== Whole-cell proteome of Caulobacter vibrioides NA1000 grown in rich PYE medium (1 to 360 of 2523) ==

Cultures of the freshwater alphaproteobacterium Caulobacter vibrioides (also known as C. crescentus) strain NA1000 were grown in peptone–yeast extract medium, either shaken (aerobic) or static in filled tubes (microaerobic). The cells were lysed whole and their proteins digested and identified by tandem mass spectrometry. The study examined how copper reaches the bacterium's two terminal oxidases, the aa3-type and the oxygen-limitation-induced cbb3-type cytochrome c oxidases. Wild-type and mutant strains lacking copper-delivery factors were pooled here, so this is a general profile of the species rather than of any one strain or oxygen condition.

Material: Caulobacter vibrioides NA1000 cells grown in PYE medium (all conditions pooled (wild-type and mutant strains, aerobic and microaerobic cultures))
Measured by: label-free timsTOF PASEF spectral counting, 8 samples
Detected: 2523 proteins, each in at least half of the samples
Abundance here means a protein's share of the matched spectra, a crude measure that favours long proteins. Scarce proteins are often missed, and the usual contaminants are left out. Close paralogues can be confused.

rpoC (DNA-directed RNA polymerase subunit beta') [A0A290MT86] | 0.88%
rpoB (DNA-directed RNA polymerase subunit beta) [A0A290N0I7] | 0.84%
groL (Chaperonin GroEL) [A0A290MVD2] | 0.68%
tuf (Elongation factor Tu) [A0A290MV62] | 0.64%
B7Z12_01575 (Alanine dehydrogenase) [A0A258DEA8] | 0.56%
fusA (Elongation factor G) [A0A290MTA5] | 0.56%
CA606_16310 (30S ribosomal protein S1) [A0A290MP59] | 0.53%
dnaK (Chaperone protein DnaK) [A0A258D9G8] | 0.48%
CA606_11535 (Bifunctional protein PutA) [A0A290MLM6] | 0.44%
atpD (ATP synthase subunit beta) [A0A290MY30] | 0.41%
B7Z12_01260 (Glutamate dehydrogenase) [A0A258DDW8] | 0.39%
clpB (Chaperone protein ClpB) [A0A258DAE3] | 0.38%
tig (Trigger factor) [A0A290MI45] | 0.37%
atpA (ATP synthase subunit alpha) [A0A290MP74] | 0.36%
CA606_05655 (TonB-dependent receptor) [A0A290MW87] | 0.36%
glnA (Glutamine synthetase) [A0A290MIA0] | 0.35%
CA606_08665 (TonB-dependent hemoglobin/transferrin/lactoferrin family receptor) [A0A290MXS5] | 0.34%
CA606_05865 (Pyruvate, phosphate dikinase) [A0A290MIS4] | 0.34%
pnp (Polyribonucleotide nucleotidyltransferase) [A0A290N116] | 0.34%
sucA (2-oxoglutarate dehydrogenase E1 component) [A0A290MML2] | 0.32%
sucC (Succinate--CoA ligase) [A0A290MMT1] | 0.32%
B7Z12_03565 (Isocitrate dehydrogenase) [A0A258DDR4] | 0.31%
B7Z12_06550 (Indolepyruvate ferredoxin oxidoreductase) [A0A258D911] | 0.3%
B7Z12_09830 (Dihydrolipoyl dehydrogenase) [A0A258D724] | 0.29%
rplB (Large ribosomal subunit protein uL2) [A0A290MJQ5] | 0.29%
rne (Ribonuclease E) [A0A290MSE1] | 0.28%
secA (Protein translocase subunit SecA) [A0A290N117] | 0.27%
ahcY (Adenosylhomocysteinase) [A0A290N0H9] | 0.27%
gltA (Citrate synthase) [A0A290MPS4] | 0.27%
B7Z12_12555 (Acetyl-CoA acetyltransferase) [A0A258D2M7] | 0.26%
eno (Enolase) [A0A290MIL0] | 0.26%
carB (Carbamoyl phosphate synthase large chain) [A0A290MTQ0] | 0.26%
sucD (Succinate--CoA ligase) [A0A290MWD7] | 0.26%
CA606_00555 (TonB-dependent siderophore receptor) [A0A290MQS9] | 0.25%
CA606_15155 (Methionine adenosyltransferase) [A0A290MYT1] | 0.25%
CA606_04855 (TonB-dependent receptor) [A0A290MTQ2] | 0.24%
rpsC (Small ribosomal subunit protein uS3) [A0A290MJJ6] | 0.24%
alaS (Alanine--tRNA ligase) [A0A258DCJ1] | 0.24%
rplA (Large ribosomal subunit protein uL1) [A0A290MMH8] | 0.23%
bamA (Outer membrane protein assembly factor BamA) [A0A290MX45] | 0.23%
B7Z12_02935 (Succinate dehydrogenase flavoprotein subunit) [A0A258DCZ3] | 0.23%
rpsG (Small ribosomal subunit protein uS7) [A0A290N0K8] | 0.23%
bipA (Large ribosomal subunit assembly factor BipA) [A0A258DC31] | 0.22%
CA606_16500 (NADP-dependent malic enzyme) [A0A290N1N5] | 0.22%
acnA (Aconitate hydratase) [A0A290MXJ4] | 0.22%
gyrB (DNA gyrase subunit B) [A0A290MZW9] | 0.22%
gyrA (DNA gyrase subunit A) [A0A290MHQ3] | 0.21%
infB (Translation initiation factor IF-2) [A0A258DGE0] | 0.21%
B7Z12_00950 (3-hydroxyacyl-CoA dehydrogenase) [A0A258DG40] | 0.21%
rpoD (RNA polymerase sigma factor RpoD) [A0A290N140] | 0.21%
pdhA (Pyruvate dehydrogenase E1 component subunit alpha) [A0A290MWA9] | 0.21%
B7Z12_07165 (Peptidase S9) [A0A258D8J2] | 0.21%
rpsD (Small ribosomal subunit protein uS4) [A0A290MKN1] | 0.21%
CA606_13950 (Autotransporter domain-containing protein) [A0A290MMN9] | 0.21%
rplY (Large ribosomal subunit protein bL25) [A0A258D8V9] | 0.2%
CA606_16780 (OmpA-like domain-containing protein) [A0A290MZK5] | 0.2%
CA606_04995 (NADH-quinone oxidoreductase) [A0A290MVX0] | 0.2%
B7Z12_16805 (Phosphoribosylformylglycinamidine synthase subunit PurL) [A0A258CXA8] | 0.2%
B7Z12_07995 (Aminopeptidase) [A0A258D7V8] | 0.2%
tsf (Elongation factor Ts) [A0A290MI85] | 0.2%
CA606_16790 (Ribonucleoside-diphosphate reductase) [A0A290MR96] | 0.2%
ettA (Energy-dependent translational throttle protein EttA) [A0A290MH46] | 0.2%
clpA (ATP-dependent Clp protease ATP-binding subunit ClpA) [A0A290MVK5] | 0.19%
CA606_05760 (Pyruvate dehydrogenase E1 component subunit beta) [A0A290MXE7] | 0.19%
thrS (Threonine--tRNA ligase) [A0A290N033] | 0.19%
lon (Lon protease) [A0A290MTR6] | 0.19%
B7Z12_10320 (TonB-dependent receptor) [A0A258D6C7] | 0.19%
leuS (Leucine--tRNA ligase) [A0A290MXC0] | 0.19%
rpoA (DNA-directed RNA polymerase subunit alpha) [A0A290MTG0] | 0.19%
uvrA (UvrABC system protein A) [A0A290MN15] | 0.19%
glyA (Serine hydroxymethyltransferase) [A0A258DAV8] | 0.19%
CA606_06730 (Electron transfer flavoprotein-ubiquinone oxidoreductase) [A0A290MJ29] | 0.19%
argD (Acetylornithine aminotransferase) [A0A290MYZ5] | 0.19%
gcvPB (Probable glycine dehydrogenase (decarboxylating) subunit 2) [A0A258DDU8] | 0.19%
aspS (Aspartate--tRNA(Asp/Asn) ligase) [A0A290MR25] | 0.18%
B7Z12_07665 (Intermediate filament-like cell shape determinant CreS) [A0A258D9P7] | 0.18%
nusA (Transcription termination/antitermination protein NusA) [A0A290MP63] | 0.18%
lysS (Lysine--tRNA ligase) [A0A290MN96] | 0.18%
valS (Valine--tRNA ligase) [A0A290MUP6] | 0.18%
rplE (Large ribosomal subunit protein uL5) [A0A290MV43] | 0.18%
mmsA (methylmalonate-semialdehyde dehydrogenase (CoA acylating)) [A0A290ML35] | 0.18%
glyS (Glycine--tRNA ligase beta subunit) [A0A290MJ80] | 0.17%
ndk (Nucleoside diphosphate kinase) [A0A290MVS5] | 0.17%
gatB (Aspartyl/glutamyl-tRNA(Asn/Gln) amidotransferase subunit B) [A0A290MVI1] | 0.17%
hppD (4-hydroxyphenylpyruvate dioxygenase) [A0A290MHH4] | 0.17%
rho (Transcription termination factor Rho) [A0A258D2K0] | 0.17%
ileS (Isoleucine--tRNA ligase) [A0A290MLI4] | 0.17%
CA606_15015 (Acetyl-CoA C-acetyltransferase) [A0A290N0X9] | 0.17%
parC (DNA topoisomerase 4 subunit A) [A0A290MP76] | 0.17%
tkt (Transketolase) [A0A290N299] | 0.17%
hutU (Urocanate hydratase) [A0A290MZU6] | 0.17%
gap (Type I glyceraldehyde-3-phosphate dehydrogenase) [A0A290MXL7] | 0.16%
rpsK (Small ribosomal subunit protein uS11) [A0A290MJN6] | 0.16%
B7Z12_09010 (Methylcrotonoyl-CoA carboxylase) [A0A258D745] | 0.16%
CA606_11055 (Acetyl-CoA C-acyltransferase) [A0A290MWS3] | 0.16%
argG (Argininosuccinate synthase) [A0A258DE57] | 0.16%
CA606_17535 (aminomethyltransferase) [A0A290MPH1] | 0.16%
rsaE (Membrane fusion protein (MFP) family protein) [O85351] | 0.16%
rplI (Large ribosomal subunit protein bL9) [A0A290MIQ7] | 0.16%
topA (DNA topoisomerase 1) [A0A258D096] | 0.16%
ftsH (ATP-dependent zinc metalloprotease FtsH) [A0A290MVU3] | 0.16%
lpdA (Dihydrolipoyl dehydrogenase) [A0A290MU60] | 0.16%
CA606_09735 (Adenylosuccinate lyase) [A0A290MRY4] | 0.16%
rsaA (Truncated S-layer protein) [Q9RMN1] | 0.16%
CA606_11340 (Aspartokinase) [A0A290MM53] | 0.16%
amn (AMP nucleosidase) [A0A290MWL4] | 0.16%
B7Z12_13475 (HU family DNA-binding protein) [A0A258D1R7] | 0.16%
zwf (Glucose-6-phosphate 1-dehydrogenase) [A0A290MH84] | 0.16%
CA606_04585 (TonB-dependent receptor) [A0A290MVP6] | 0.16%
rpsF (Small ribosomal subunit protein bS6) [A0A258D942] | 0.15%
CA606_05820 (DEAD/DEAH box helicase) [A0A290MQY0] | 0.15%
CA606_13260 (Aldehyde dehydrogenase family protein) [A0A290MMB3] | 0.15%
B7Z12_09850 (Dihydrolipoyllysine-residue succinyltransferase component of 2-oxoglutarate dehydrogenase complex) [A0A258D709] | 0.15%
gatA (Glutamyl-tRNA(Gln) amidotransferase subunit A) [A0A290MK28] | 0.15%
rpsB (Small ribosomal subunit protein uS2) [A0A290MJ02] | 0.15%
CA606_04990 (NADH-quinone oxidoreductase subunit F) [A0A290MX15] | 0.15%
rplO (Large ribosomal subunit protein uL15) [A0A290MYB2] | 0.15%
B7Z12_00210 (Beta sliding clamp) [A0A258DFS3] | 0.15%
B7Z12_00460 (Metalloprotease TldD) [A0A258DEJ4] | 0.15%
CA606_09945 (DUF885 domain-containing protein) [A0A290MKV8] | 0.14%
B7Z12_04420 (NADP-dependent malic enzyme) [A0A258DCZ0] | 0.14%
polA (DNA polymerase I) [A0A290MQ20] | 0.14%
nuoD (NADH-quinone oxidoreductase subunit D) [A0A290MS73] | 0.14%
galU (UTP--glucose-1-phosphate uridylyltransferase) [A0A290MR85] | 0.14%
clpP (ATP-dependent Clp protease proteolytic subunit) [A0A290MI42] | 0.14%
fumC (Fumarate hydratase class II) [A0A258D1Z1] | 0.14%
guaB (Inosine-5'-monophosphate dehydrogenase) [A0A290MIK4] | 0.14%
rpsI (Small ribosomal subunit protein uS9) [A0A258CY50] | 0.14%
accC (Biotin carboxylase) [A0A290MII2] | 0.14%
rpsE (Small ribosomal subunit protein uS5) [A0A290MKA5] | 0.14%
rpsM (Small ribosomal subunit protein uS13) [A0A290MV33] | 0.14%
rplC (Large ribosomal subunit protein uL3) [A0A290MQY3] | 0.14%
mreB (Cell shape-determining protein MreB) [A0A290MHM3] | 0.14%
CA606_14375 (2-oxoglutarate-dependent ethylene/succinate-forming enzyme) [A0A290N1J1] | 0.14%
B7Z12_02005 (S9 family peptidase) [A0A258DE37] | 0.13%
B7Z12_17465 (Polar localization protein TipN) [A0A258CWI5] | 0.13%
frr (Ribosome-recycling factor) [A0A290MSA3] | 0.13%
CA606_09535 (Flagellar motor protein MotA) [A0A290MKH6] | 0.13%
mdh (Malate dehydrogenase) [A0A290MNZ6] | 0.13%
gcvPA (Probable glycine dehydrogenase (decarboxylating) subunit 1) [A0A290MYA9] | 0.13%
CA606_16380 (Alpha-2-macroglobulin family protein) [A0A290N2D1] | 0.13%
pyrG (CTP synthase) [A0A290MU71] | 0.13%
CA606_01835 (Cold-shock protein) [A0A290MGI9] | 0.13%
CA606_13565 (Deoxyhypusine synthase-like protein) [A0A290MTU5] | 0.13%
CA606_16215 (Glutamate synthase) [A0A290MPQ0] | 0.13%
rsaD (ABC transporter) [Q9RMN0] | 0.13%
rplQ (Large ribosomal subunit protein bL17) [A0A290MJG9] | 0.13%
rnr (Ribonuclease R) [A0A290MKR8] | 0.13%
argS (Arginine--tRNA ligase) [A0A290MVR7] | 0.13%
clpX (ATP-dependent Clp protease ATP-binding subunit ClpX) [A0A258D0Y8] | 0.13%
CA606_06640 (Acyl-CoA dehydrogenase) [A0A290MUL6] | 0.12%
lepA (Elongation factor 4) [A0A290MR27] | 0.12%
CA606_14555 (non-specific protein-tyrosine kinase) [A0A290MUC0] | 0.12%
CA606_05415 (Fe-S cluster assembly protein SufB) [A0A290MIK1] | 0.12%
leuA (2-isopropylmalate synthase) [A0A290MP46] | 0.12%
CA606_04845 (Amidohydrolase) [A0A290MS53] | 0.12%
purA (Adenylosuccinate synthetase) [A0A290MQG4] | 0.12%
metG (Methionine--tRNA ligase) [A0A290MWC6] | 0.12%
B7Z12_03485 (Peptidase) [A0A258DCD5] | 0.12%
phbC (PHB synthase) [Q9F4K5] | 0.12%
B7Z12_19905 (Bifunctional 4-hydroxy-2-oxoglutarate aldolase/2-dehydro-3-deoxy-phosphogluconate aldolase) [A0A258CS53] | 0.12%
fabG (3-oxoacyl-[acyl-carrier-protein] reductase) [A0A290MWV4] | 0.12%
CA606_09635 (PspA/IM30 family protein) [A0A290MLC0] | 0.12%
rpsS (Small ribosomal subunit protein uS19) [A0A258CXJ3] | 0.12%
Q6AWZ6 (Putative phosphomannomutase) | 0.12%
B7Z12_18135 (GMP synthase [glutamine-hydrolyzing]) [A0A258CVF8] | 0.12%
cheA (Chemotaxis protein CheA) [O87714] | 0.12%
thiC (Phosphomethylpyrimidine synthase) [A0A290MNT9] | 0.12%
nuoC (NADH-quinone oxidoreductase subunit C) [A0A258D0M0] | 0.12%
CA606_08535 (Methylcrotonoyl-CoA carboxylase) [A0A290MKT6] | 0.12%
CA606_19570 (Electron transfer flavoprotein subunit beta) [A0A290MQL2] | 0.12%
B7Z12_05190 (Peptidase M13) [A0A258DBX8] | 0.12%
B7Z12_07710 (OmpW family protein) [A0A258DA07] | 0.12%
CA606_14090 (Ribonucleoside-diphosphate reductase subunit beta) [A0A290MU51] | 0.12%
B7Z12_10695 (3-methylmercaptopropionyl-CoA ligase) [A0A258D5A9] | 0.12%
rplM (Large ribosomal subunit protein uL13) [A0A290MJR0] | 0.11%
rpmB (Large ribosomal subunit protein bL28) [A0A258D3M9] | 0.11%
CA606_02990 (Long-chain fatty acid transporter) [A0A290MH45] | 0.11%
parE (DNA topoisomerase 4 subunit B) [A0A258D516] | 0.11%
ppc (Phosphoenolpyruvate carboxylase) [A0A290MWD4] | 0.11%
rplN (Large ribosomal subunit protein uL14) [A0A258CWX0] | 0.11%
CA606_01730 (Insulinase family protein) [A0A290MVA7] | 0.11%
B7Z12_05395 (TonB-dependent receptor) [A0A258DA48] | 0.11%
CA606_05500 (DEAD-box ATP-dependent RNA helicase RhpA) [A0A290MIF8] | 0.11%
CA606_05755 (Acetyltransferase component of pyruvate dehydrogenase complex) [A0A290MQ21] | 0.11%
CA606_16745 (TonB-dependent receptor) [A0A290N2H8] | 0.11%
CA606_04520 (Dehydrogenase) [A0A290MI44] | 0.11%
rplL (Large ribosomal subunit protein bL12) [A0A290MYI6] | 0.11%
B7Z12_01715 (Thioredoxin) [A0A258DDM8] | 0.11%
B7Z12_02375 (Enoyl-[acyl-carrier-protein] reductase) [A0A290MNL0] | 0.11%
CA606_13385 (Uncharacterized protein) [A0A290MW76] | 0.11%
gpmA (2,3-bisphosphoglycerate-dependent phosphoglycerate mutase) [Q6AWZ8] | 0.11%
cckA (histidine kinase) [Q9X688] | 0.11%
katG (Catalase-peroxidase) [A0A290MQP7] | 0.11%
tyrS (Tyrosine--tRNA ligase) [A0A290MID8] | 0.11%
gor (Glutathione reductase) [A0A290MR18] | 0.11%
B7Z12_06055 (Glutathione-dependent peroxiredoxin) [A0A258DA02] | 0.11%
CC1004 (Methyltransferase FkbM domain-containing protein) [H7C789] | 0.11%
greA (Transcription elongation factor GreA) [A0A290MG73] | 0.11%
CA606_14325 (Agmatine deiminase) [A0A290N0M0] | 0.11%
hisS (Histidine--tRNA ligase) [A0A290MZJ1] | 0.11%
CA606_15615 (3-oxoacyl-[acyl-carrier-protein] synthase 1) [A0A290MPE7] | 0.11%
CA606_03845 (Aminopeptidase P family protein) [A0A290MHJ8] | 0.11%
pheS (Phenylalanine--tRNA ligase alpha subunit) [A0A290MR10] | 0.11%
B7Z12_09305 (phosphoenolpyruvate--protein phosphotransferase) [A0A258D8G4] | 0.11%
yajC (Sec translocon accessory complex subunit YajC) [A0A290MHD7] | 0.11%
murA (UDP-N-acetylglucosamine 1-carboxyvinyltransferase) [A0A258DA34] | 0.11%
B7Z12_01670 (3-hydroxy-2-methylbutyryl-CoA dehydrogenase) [A0A258DE70] | 0.11%
CA606_03060 (Glu/Leu/Phe/Val dehydrogenase) [A0A290MHC6] | 0.11%
rpsH (Small ribosomal subunit protein uS8) [A0A258CWZ0] | 0.11%
B7Z12_10210 (Phospho-2-dehydro-3-deoxyheptonate aldolase) [A0A258D815] | 0.11%
fabD (Malonyl CoA-acyl carrier protein transacylase) [A0A290MPH5] | 0.1%
prfC (Peptide chain release factor 3) [A0A258DE93] | 0.1%
CA606_02285 (FAA hydrolase family protein) [A0A290MGR4] | 0.1%
CA606_09880 (S-(hydroxymethyl)glutathione dehydrogenase) [A0A290MKU6] | 0.1%
B7Z12_12040 (Long-chain-acyl-CoA synthetase) [A0A258D3E8] | 0.1%
rpoZ (DNA-directed RNA polymerase subunit omega) [A0A258CUF8] | 0.1%
CA606_04175 (Peptidyl-prolyl cis-trans isomerase) [A0A290MTD7] | 0.1%
CA606_16595 (Succinate dehydrogenase iron-sulfur subunit) [A0A290MP83] | 0.1%
B7Z12_14965 (DUF4167 domain-containing protein) [A0A258CZH1] | 0.1%
CA606_13420 (Dihydroorotase) [A0A290N025] | 0.1%
petA (Ubiquinol-cytochrome c reductase iron-sulfur subunit) [A0A258DCJ7] | 0.1%
rplF (Large ribosomal subunit protein uL6) [A0A258CXI3] | 0.1%
serS (Serine--tRNA ligase) [A0A290MHK3] | 0.1%
mfd (Transcription-repair-coupling factor) [A0A290MIE7] | 0.1%
pepN (Aminopeptidase N) [A0A290MNC8] | 0.1%
rplD (Large ribosomal subunit protein uL4) [A0A290MJP8] | 0.1%
B7Z12_05990 (D-3-phosphoglycerate dehydrogenase) [A0A258DA87] | 0.1%
CA606_03795 (Phosphate ABC transporter substrate-binding protein) [A0A290MHJ0] | 0.1%
CA606_04580 (Replicative DNA helicase) [A0A290MWU4] | 0.1%
acpP (Acyl carrier protein) [A0A258D7Z9] | 0.1%
CA606_12160 (UDP-glucose 6-dehydrogenase) [A0A290MVK2] | 0.1%
rplJ (Large ribosomal subunit protein uL10) [A0A290MPT3] | 0.1%
metE (5-methyltetrahydropteroyltriglutamate--homocysteine methyltransferase) [A0A258D8X0] | 0.1%
rpsL (Small ribosomal subunit protein uS12) [A0A290MZM9] | 0.1%
ftsZ (Cell division protein FtsZ) [A0A290MGQ0] | 0.1%
CA606_16405 (ABC transporter ATP-binding protein) [A0A290MXT4] | 0.1%
CA606_04005 (GTP pyrophosphokinase rsh) [A0A290MHM7] | 0.1%
CA606_17880 (Cytochrome c1) [A0A290MPX7] | 0.1%
CA606_10470 (TonB-dependent receptor) [A0A290MZQ8] | 0.099%
rplV (Large ribosomal subunit protein uL22) [A0A290MJJ0] | 0.099%
CA606_03675 (Sugar kinase) [A0A290MI83] | 0.099%
ffh (Signal recognition particle protein) [A0A258DDF0] | 0.099%
rpsP (Small ribosomal subunit protein bS16) [A0A290MNX7] | 0.099%
ribB (Multifunctional fusion protein) [A0A290MYY2] | 0.098%
CA606_19685 (LacI family DNA-binding transcriptional regulator) [A0A290MWW5] | 0.098%
trpB (Tryptophan synthase beta chain) [A0A290MPV2] | 0.098%
glnD (Bifunctional uridylyltransferase/uridylyl-removing enzyme) [A0A290MUP7] | 0.097%
B7Z12_02875 (cysteine synthase) [A0A258DCY2] | 0.097%
CA606_03865 (DNA 3'-5' helicase) [A0A290MT85] | 0.097%
CA606_05630 (TonB-dependent receptor) [A0A290MIN4] | 0.097%
B7Z12_03125 (Alpha-mannosyltransferase) [A0A258DCU6] | 0.097%
atpF (ATP synthase subunit b) [A0A290MNB4] | 0.096%
trpS (Tryptophan--tRNA ligase) [A0A290MNB6] | 0.096%
CA606_10545 (Peptidase) [A0A290ML01] | 0.096%
proS (Proline--tRNA ligase) [A0A290MID3] | 0.096%
metZ (O-succinylhomoserine sulfhydrylase) [A0A290MU34] | 0.096%
dnaA (Chromosomal replication initiator protein DnaA) [A0A290MX99] | 0.095%
CA606_08545 (Isovaleryl-CoA dehydrogenase, mitochondrial) [A0A290MZQ1] | 0.095%
edd (Phosphogluconate dehydratase) [A0A290MHE2] | 0.095%
infC (Translation initiation factor IF-3) [A0A258DAP0] | 0.095%
B7Z12_08520 (3-oxoacyl-[acyl-carrier-protein] synthase 2) [A0A258D850] | 0.094%
CA606_06870 (Pimeloyl-CoA dehydrogenase large subunit) [A0A290MJB1] | 0.094%
B7Z12_15040 (Sterol-binding protein) [A0A258CZU8] | 0.094%
CA606_02995 (KR domain-containing protein) [A0A290MR78] | 0.094%
B7Z12_01910 (17 kDa surface antigen) [A0A258DE05] | 0.094%
acsA (Acetyl-coenzyme A synthetase) [A0A258DES9] | 0.093%
argB (Acetylglutamate kinase) [A0A290MU29] | 0.093%
hslU (ATP-dependent protease ATPase subunit HslU) [A0A290MNG9] | 0.093%
B7Z12_02570 (Modulator protein) [A0A258DEF9] | 0.093%
CA606_03440 (Deoxyguanosinetriphosphate triphosphohydrolase-like protein) [A0A290MW99] | 0.093%
CA606_13485 (DsbA family protein) [A0A290MMH4] | 0.093%
CA606_11480 (TonB-dependent receptor) [A0A290MWZ2] | 0.093%
pgk (Phosphoglycerate kinase) [A0A290MM95] | 0.092%
rpsQ (Small ribosomal subunit protein uS17) [A0A290MYC4] | 0.092%
ilvC (Ketol-acid reductoisomerase (NADP(+))) [A0A290MHS5] | 0.092%
adk (Adenylate kinase) [A0A290MJM8] | 0.092%
B7Z12_15665 (DNA mismatch repair protein MutL) [A0A258CYD3] | 0.092%
groES (Co-chaperonin GroES) [A0A258CXM2] | 0.092%
gltX (Glutamate--tRNA ligase) [A0A290MX53] | 0.091%
CA606_05105 (DNA polymerase III subunit alpha) [A0A290MX35] | 0.091%
CA606_12365 (Beta-ketoacyl-ACP reductase) [A0A290MLV5] | 0.09%
glmS (Glutamine--fructose-6-phosphate aminotransferase [isomerizing]) [A0A258DDM1] | 0.09%
CA606_12805 (Fructose-1,6-bisphosphate aldolase) [A0A290MTF3] | 0.09%
CA606_13065 (NAD(P) transhydrogenase subunit alpha part 1) [A0A290MR63] | 0.089%
mutS (DNA mismatch repair protein MutS) [A0A290N1Y1] | 0.089%
B7Z12_14635 (NADH-quinone oxidoreductase subunit E) [A0A258CZW7] | 0.089%
B7Z12_15535 (Cobalamin biosynthesis protein CobW) [A0A258CYJ1] | 0.089%
prs (Ribose-phosphate pyrophosphokinase) [A0A290N054] | 0.089%
secD (Protein translocase subunit SecD) [A0A290MHE3] | 0.088%
B7Z12_22165 (Stomatin/prohibitin-like protein) [A0A258CN30] | 0.088%
msrA (Peptide methionine sulfoxide reductase MsrA) [A0A258D7R8] | 0.088%
CA606_08460 (Alkaline phosphatase family protein) [A0A290MYS1] | 0.087%
recA (Protein RecA) [A0A290MKW7] | 0.087%
CA606_05055 (Ribonuclease J) [A0A290MIZ3] | 0.087%
prfB (Peptide chain release factor 2) [A0A290MPV4] | 0.086%
glmM (Phosphoglucosamine mutase) [A0A258DEI6] | 0.086%
CA606_00020 (Peptidase M20) [A0A291IDD5] | 0.086%
CA606_11665 (Acyl-CoA dehydrogenase) [A0A290MZ83] | 0.086%
CA606_03260 (Localization factor PodJS) [A0A290MSY8] | 0.085%
argJ (Arginine biosynthesis bifunctional protein ArgJ) [A0A258D4V8] | 0.085%
B7Z12_10095 (8-amino-7-oxononanoate synthase) [A0A258D7X7] | 0.085%
rpsJ (Small ribosomal subunit protein uS10) [A0A0V2FBB4] | 0.085%
B7Z12_06420 (Cytochrome d terminal oxidase subunit 1) [A0A258D966] | 0.085%
B7Z12_02710 (TonB-dependent receptor) [A0A258DEP6] | 0.085%
rplS (Large ribosomal subunit protein bL19) [A0A258CQT1] | 0.085%
CA606_17875 (Cytochrome b) [A0A290MYG5] | 0.085%
dxs (1-deoxy-D-xylulose-5-phosphate synthase) [A0A290MHY1] | 0.084%
pyrE (Orotate phosphoribosyltransferase) [A0A290MHT8] | 0.084%
B7Z12_08955 (Aspartate-semialdehyde dehydrogenase) [A0A258D7R4] | 0.084%
CA606_02465 (Nitrite/sulfite reductase) [A0A290MH10] | 0.084%
trpE (Anthranilate synthase component 1) [A0A290MIH2] | 0.084%
CA606_02235 (M61 family peptidase) [A0A290MGQ3] | 0.084%
B7Z12_16205 (diguanylate cyclase) [A0A258CY38] | 0.084%
CA606_01400 (J domain-containing protein) [A0A290MMR2] | 0.084%
CA606_15000 (3-methylmercaptopropionyl-CoA dehydrogenase) [A0A290MND9] | 0.084%
CA606_11515 (Efflux RND transporter periplasmic adaptor subunit) [A0A290MLH1] | 0.083%
nusG (Transcription termination/antitermination protein NusG) [A0A258DA77] | 0.083%
rsaF (Outer membrane protein) [Q9RQV0] | 0.083%
bamD (Outer membrane protein assembly factor BamD) [A0A258D399] | 0.083%
CA606_08590 (propionyl-CoA carboxylase) [A0A290MXR5] | 0.083%
ppk (Polyphosphate kinase) [A0A290MWY4] | 0.083%
atpG (ATP synthase gamma chain) [A0A290MPA2] | 0.083%
B7Z12_07770 (Phospho-2-dehydro-3-deoxyheptonate aldolase) [A0A258DA10] | 0.082%
CA606_00590 (Alkyl hydroperoxide reductase C) [A0A290MGM5] | 0.082%
CA606_00530 (prephenate dehydratase) [A0A290MGK9] | 0.082%
CA606_03585 (Propionyl-CoA carboxylase beta chain) [A0A290MHL7] | 0.081%
rpsR (Small ribosomal subunit protein bS18) [A0A290MHZ6] | 0.081%
accA (Acetyl-coenzyme A carboxylase carboxyl transferase subunit alpha) [A0A290MFN3] | 0.08%
ilvE (Branched-chain-amino-acid aminotransferase) [A0A290MFV1] | 0.08%
cobS (Cobaltochelatase subunit CobS) [A0A290MFK3] | 0.08%
B7Z12_06545 (AsnC family transcriptional regulator) [A0A258DA05] | 0.08%
B7Z12_08265 (Oligoendopeptidase F) [A0A258D7Q3] | 0.08%
argH (Argininosuccinate lyase) [A0A290MRG8] | 0.08%
B7Z12_17495 (DNA-binding response regulator) [A0A258CWK8] | 0.079%
CA606_08530 (Enoyl-CoA hydratase) [A0A290MXQ5] | 0.079%
wbqV (Putative amino sugar epimerase WbqV) [Q6AWZ1] | 0.079%
B7Z12_01685 (Amidohydrolase) [A0A258DFC4] | 0.079%
B7Z12_04655 (Phosphonate ABC transporter substrate-binding protein) [A0A258DB72] | 0.078%
CA606_03450 (beta-N-acetylhexosaminidase) [A0A290MX22] | 0.078%
CA606_06680 (Metal-dependent hydrolase) [A0A290MT20] | 0.078%
lptD (LPS-assembly protein LptD) [A0A290MIS7] | 0.078%
yidC (Membrane protein insertase YidC) [A0A290N2W4] | 0.078%
CA606_03500 (LysM peptidoglycan-binding domain-containing protein) [A0A290MV61] | 0.078%
feoB (Ferrous iron transport protein B) [A0A290MLH4] | 0.078%
B7Z12_03870 (Lipopolysaccharide export system ATP-binding protein LptB) [A0A258DBV2] | 0.078%
CA606_16060 (L-threonine dehydratase catabolic TdcB) [A0A290MNU6] | 0.078%
CA606_09890 (Attachment protein) [A0A290MZG2] | 0.076%
B7Z12_06105 (Phosphoglucomutase) [A0A258D9Y3] | 0.076%
B7Z12_02545 (UbiD family decarboxylase) [A0A258DDE4] | 0.076%
pseB (UDP-N-acetylglucosamine 4,6-dehydratase (Inverting)) [A0A290MMT5] | 0.076%
B7Z12_18475 (Methionine ABC transporter substrate-binding protein) [A0A258CVX0] | 0.076%
argF (Ornithine carbamoyltransferase) [A0A290MRJ9] | 0.076%
B7Z12_18795 (DUF1476 domain-containing protein) [A0A258CTV6] | 0.076%
B7Z12_03615 (TonB-dependent receptor) [A0A258DCD4] | 0.075%
B7Z12_08950 (Penicillin-binding protein) [A0A258D7U4] | 0.075%
CA606_05265 (Parvulin-like PPIase) [A0A290MPT8] | 0.075%
purF (Amidophosphoribosyltransferase) [A0A290MHY6] | 0.075%
CA606_08105 (Fatty acyl-AMP ligase) [A0A290MJT2] | 0.075%
CA606_01200 (Amidohydrolase) [A0A290N3P4] | 0.074%

Abundance here comes from spectral counts, which favour long proteins, so the large RNA polymerase beta and beta' subunits, PutA and ClpB rank alongside classic abundant proteins such as GroEL, EF-Tu, DnaK and ATP synthase subunits. Several TonB-dependent outer membrane receptors place among the most abundant proteins, in line with the large family of such receptors that Caulobacter encodes. Tricarboxylic acid cycle enzymes and amino acid catabolic enzymes such as alanine and glutamate dehydrogenase are prominent, as expected for growth on peptone.